SOX30 (Transcription factor SOX-30), Homo sapiens [O94993]

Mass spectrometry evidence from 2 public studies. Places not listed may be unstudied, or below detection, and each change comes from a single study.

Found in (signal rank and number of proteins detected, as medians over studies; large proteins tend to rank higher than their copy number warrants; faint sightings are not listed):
testis [#2200 of 5700 (1 study)]

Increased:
500 nM brequinar (7 days) vs DMSO [human PaTu-8902 pancreatic cancer cells]: 1.8-fold (n=3)
5 uM brequinar (7 days) vs DMSO [human PaTu-8902 pancreatic cancer cells]: 2-fold (n=3)